Title: Mus musculus Na(+)/H(+) exchange regulatory cofactor NHE-RF4 (Nherf4)

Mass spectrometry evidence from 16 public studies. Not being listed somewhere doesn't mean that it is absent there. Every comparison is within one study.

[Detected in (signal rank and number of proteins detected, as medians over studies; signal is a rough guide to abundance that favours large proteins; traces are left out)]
- ileum	rank 3000 of 6100 (1 study)
- intestine	rank 3500 of 8000 (1 study)
- kidney	rank 4100 of 7400 (5 studies, 3700 to 6600)
- intestinal epithelial cells	rank 4500 of 7300 (1 study)
- kidney tubules	rank 4300 of 6600 (1 study)
- colon epithelial cells	rank 5000 of 7700 (1 study)
- small intestine	rank 4700 of 6900 (1 study)

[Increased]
- differentiated enterocyte-like state (Wnt inhibition with IWP-2) vs crypt-like state (Wnt stimulation with CHIR99021), in mini-gut organoids grown from mouse Lgr5+ intestinal stem cells in Matrigel: quantified only in differentiated (n=3)
- differentiated (Wnt inhibition, IWP-2) vs crypt-like (Wnt stimulation, CHIR99021), in mini-gut organoids grown in Matrigel from mouse Lgr5+ intestinal stem cells: quantified only in Differentiated (n=3)
- young plasma sEV injection vs PBS injection, in kidney of 21-month-old male C57BL/6J mice: 1.4× (n=4)
- 4 weeks vs 1 week of age, in kidney of C57BL/6J mice: 2.2× (n=10)

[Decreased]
- FOXO inhibitor vs none, both under mTOR inhibitor for 5 days, in single pre-implantation mouse embryos: 1.7× (n=4)

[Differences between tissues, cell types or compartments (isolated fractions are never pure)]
- kidney vs liver, ZT7, in Mus musculus nuclear extract: quantified only in Kidney ZT7 (n=3)